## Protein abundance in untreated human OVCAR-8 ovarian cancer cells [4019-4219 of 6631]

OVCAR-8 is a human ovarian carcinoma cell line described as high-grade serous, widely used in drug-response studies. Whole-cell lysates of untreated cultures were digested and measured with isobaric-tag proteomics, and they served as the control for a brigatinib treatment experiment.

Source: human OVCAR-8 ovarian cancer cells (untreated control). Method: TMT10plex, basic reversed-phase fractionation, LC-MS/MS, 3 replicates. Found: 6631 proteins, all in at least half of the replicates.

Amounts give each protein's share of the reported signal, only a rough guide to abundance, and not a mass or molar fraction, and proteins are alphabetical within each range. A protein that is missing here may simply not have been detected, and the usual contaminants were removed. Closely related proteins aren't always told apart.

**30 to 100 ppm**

  ABCB8
  ABCC4
  ACAA2
  ACOT8
  AMDHD2
  APOOL
  ARHGAP39
  ARHGEF18
  ARL13B
  ARMC8
  ARRB2
  ATG2A
  ATL1/ATL2
  ATP5PF
  ATP6AP1
  ATP6AP2
  ATP6V0A2
  ATPAF1
  ATXN3L/ATXN3
  BCKDK
  BCL2L13
  BCS1L
  BMP2K/BMP2KL
  BRAF
  C3orf38
  C6orf47
  CCDC174
  CCDC22
  CCDC82
  CCS
  CD320
  CD63
  CDC123
  CDK16
  CEP135
  CEP41
  CERS5
  CHMP2A
  CKS2
  COA3
  COQ9
  CROT
  CSTF2T
  CTBP1
  CTSL
  CYB5B
  CYP20A1
  DBF4
  DDI2
  DEGS1
  DHCR7
  DNAJC17
  DNPH1
  DPM1
  DSCC1
  EFNB2
  EIF2AK4
  ELAVL2/ELAVL3/ELAVL4
  EML1
  ENG
  EPHB4
  EPN2
  ETV6
  FADD
  FAT1
  FDX1
  FHL3
  FIS1
  FLYWCH1
  FOXRED1
  FRMD6
  GEMIN2
  GNAQ
  GNPAT
  GSTA3
  GTF2H2C/GTF2H2
  GTPBP10
  GUSB
  HABP4
  HAUS1
  HAUS4
  HAUS5
  HAUS7
  HDAC6
  HMOX1
  IFT56
  INPP5B
  INTS8
  KANSL1
  KAT8
  KBTBD2
  LIMD1
  LIN54
  LLPH
  LMF2
  LSM1
  LSM7
  MAP1A
  MBNL2
  MED14
  MMP14
  MPG
  MRPL23
  MRPL41
  MT-ND5
  MTCH2
  MTERF3
  MTF2
  MUL1
  MYBL2
  NDUFAF1
  NDUFAF7
  NEDD1
  NEDD8
  NEK7
  NEMP1
  NEXN
  NPC2
  NPM3
  NSL1
  NT5DC2
  NUB1
  NUP58
  OCIAD2
  ODC1
  OXR1
  PAAF1
  PAX5/PAX2/PAX9/…
  PFDN4
  PHF19
  PHLDA1
  PIK3CA
  PLD3
  PLEKHF2
  PLK3/PLK2
  POLR3F
  PPIL2
  PRKAG3/PRKAG1
  PRKAR1B
  PRTFDC1
  PSME3IP1
  PSMG4
  PTCD1
  PTPRS
  PTS
  PYCR3
  Q6ZMK1
  QSER1
  RAB30
  RABEP2
  RABIF
  RBBP9
  RETREG3
  RHOF
  RMND5A
  RPEL1/RPE
  RRP36/ING2
  SAV1
  SCARB1
  SCARF2
  SERF2
  SIRT5
  SLBP
  SLC27A4
  SLC39A10
  SMPDL3B
  SPG21
  SPR
  STK26
  SUMF1
  SYPL1
  TAF5
  TCEAL1
  TIMM9
  TMA7
  TMEM115
  TNFRSF6B
  TRAFD1
  TRAPPC5
  TRIM5
  TRIM59
  TRMT1L
  TSR2
  TXNL4A
  UBAC2
  UBQLN2
  UBXN8
  UFC1
  UGT8
  UQCC2
  USP34
  USP4
  UTP23
  UXT
  VTI1B
  YBX2
  YJU2
  ZCCHC3
  ZNF318
  ZNF592
  ZNF830